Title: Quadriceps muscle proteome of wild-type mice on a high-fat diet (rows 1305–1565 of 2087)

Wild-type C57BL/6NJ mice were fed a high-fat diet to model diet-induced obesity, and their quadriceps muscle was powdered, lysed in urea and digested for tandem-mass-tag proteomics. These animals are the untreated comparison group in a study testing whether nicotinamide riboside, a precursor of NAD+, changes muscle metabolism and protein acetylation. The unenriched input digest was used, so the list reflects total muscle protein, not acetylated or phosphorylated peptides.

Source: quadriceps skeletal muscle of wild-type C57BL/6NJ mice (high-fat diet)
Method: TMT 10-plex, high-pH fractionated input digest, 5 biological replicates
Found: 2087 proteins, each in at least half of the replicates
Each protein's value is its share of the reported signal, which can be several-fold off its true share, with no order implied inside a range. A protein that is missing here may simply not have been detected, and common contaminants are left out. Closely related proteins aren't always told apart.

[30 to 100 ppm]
Abcf1
Acly
Acss1
Adrm1
Akap1
Aldh3a2
Aldoc
Als2
Ank2
Ap2a1
Apeh
Arf3
Arhgef7
Arpc3
Asl
Atg3
Bcam
Bcap29
Bckdk
Bola1
Bpnt2
Btf3l4
Bzw1
Bzw2
C9
Cacybp
Calm2
Carm1
Ccdc25
Cd9
Cenpv
Chad
Chil3
Ckap5
Ckb
Clic5
Clpx
Cmc1
Cnpy2
Col18a1
Col5a2
Col6a3
Copb1
Cops7a
Coro1c
Cpe
Crot
Csl
Csrp3
Ctbp1
Ctnna1
Cutc
Dap3
Dbnl
Dcaf8
Ddx3y
Dennd4c
Dnaja1
Dnajb12
Dnajb4
Dpep1
Dpy30
Dync1i2
Dync1li2
Dynlrb1
Eef2k
Eepd1
Eif2s2
Eif3f
Eif3g
Eif3i
Eif4e
Eif4g2
Emc1
Ensa
Eps15
Erlin2
Exoc2
Fbln5
Fdx1
Fmo1
Fsd2
Fyco1
Ganab
Gatb
Get3
Gfm2
Gmfb
Gnas
Gorasp2
Gpc1
H2-Ke2
H2ac20
H2az2
H3c2
Hdgf
Hmbs
Hmgb2
Hmgn2
Hnrnpa0
Hnrnpa1
Hnrnpdl
Hp1bp3
Hrg
Hscb
Hspb3
Hspb7
Hyou1
Igfbp5
Ighg1
Inhca
Itih2
Itih3
Itih4
Kif1c
Kif5b
Kif5c
Kpna3
Kras
Larp1
Lcp1
Luc7l2
Maoa
Mapkapk2
Mecp2
Mfap5
Mfn1
Mix23
Mlycd
Mrpl10
Mrpl12
Mrpl13
Mrpl39
Mrpl52
Mrps28
Msrb2
mt-Nd2
Mybbp1a
Mydgf
Myh15
Myo1d
Nans
Nceh1
Nck1
Ndufa1
Nek9
Nenf
Neurl2
Nfs1
Nit1
Nolc1
Nsf
Nudt16
Nudt2
Opa3
Oxnad1
Pacsin2
Pcyox1
Pdap1
Pdxk
Pfdn5
Pfkfb1
Pgm2
Pgm5
Phka2
Phospho1
Phykpl
Plcd4
Pls3
Pon2
Por
Ppic
Ppm1a
Ppp2r5a
Psmd14
Psmd4
Psmd5
Psmd9
Ptbp1
Ptcd3
Rab12
Rab2a
Rab5a
Rab5b
Rab5c
Rabep1
Rad23b
Rap1gds1
Rida
Rpia
Rps6ka3
Rtn4ip1
S100a9
Sco1
Sec23a
Sema3c
Sephs1
Serpinf1
Setd7
Sf3b3
Sfpq
Sfxn3
Sgta
Sh3kbp1
Shmt1
Shmt2
Slc25a22
Slc37a4
Slc8a3
Slirp
Slmap
Smarcc2
Smox
Smyd2
Snu13
Sod3
Sorbs2
Sorbs3
Spata5
Specc1l
Spg7
Spryd4
Srp54c
Srsf3
Stub1
Sun2
Tacc2
Tars1
Tatdn1
Tbc1d1
Tbc1d4
Tbrg4
Thnsl2
Tmco1
Tmem65
Tnnt1
Tomm34
Tomm70
Tpm3
Tsc22d3
Tsg101
Tspan8
Tuba1a
Twf1
Twf2
Ubap2
Ubap2l
Ubr3
Uqcc
Uqcc2
Usp10
Usp9x
Vkorc1l1
Vps13c
Vps29
Vps4b
Xpnpep1
Yap1
Ybx3
Ywhab
Ywhah